# dapF (Diaminopimelate epimerase) in Pseudomonas putida

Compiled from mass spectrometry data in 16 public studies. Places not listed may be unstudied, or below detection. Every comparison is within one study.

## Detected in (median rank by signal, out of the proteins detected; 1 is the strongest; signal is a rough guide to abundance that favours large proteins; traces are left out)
  cultured cells | no. 970 of 2000 (16 studies, middle half 800 to 1200)

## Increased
  Pseudomonas putida KT2440 wild-type cells carrying plasmid pTE518; 2 g/L isoprenol vs glucose: 1.9× (n=2)
  Pseudomonas putida KT2440 CRISPRi strains engineered for isoprenol production; CRISPRi PP_0368+PP_0528+PP_0812 vs control strain: 2.2× (n=3)
  Pseudomonas putida KT2440 CRISPRi strains engineered for isoprenol production; CRISPRi PP_0368+PP_0751+PP_4189 vs control strain: 2.8× (n=3)
  Pseudomonas putida KT2440 CRISPRi strains engineered for isoprenol production; CRISPRi PP_0751+PP_0815+PP_4189 vs control strain: 1.7× (n=3)
  Pseudomonas putida KT2440 CRISPRi strains engineered for isoprenol production; CRISPRi PP_0812+PP_0813+PP_4189 vs control strain: 2.1× (n=3); this study has 3 more such comparisons

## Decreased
  engineered Pseudomonas putida KT2440 strain grown in M9 minimal medium; L-malate added to D-alanine vs D-alanine alone: 2.3× (n=3)
  Pseudomonas putida KT2440 strain HGL0496 cultured in M9 glucose medium; isoprenol vs no isoprenol: 1.7× (n=3)
  Pseudomonas putida KT2440 strain HGL0638 cultured in M9 glucose medium; isoprenol vs no isoprenol: 1.6× (n=3)
  Pseudomonas putida KT2440 strain HGL0640 cultured in M9 glucose medium; isoprenol vs no isoprenol: 1.6× (n=3)
  rhamnolipid-producing Pseudomonas putida JAG1 (KT2440 derivative) cells grown in M9 mineral medium; acetate vs glucose as sole carbon source: 10× (n=5)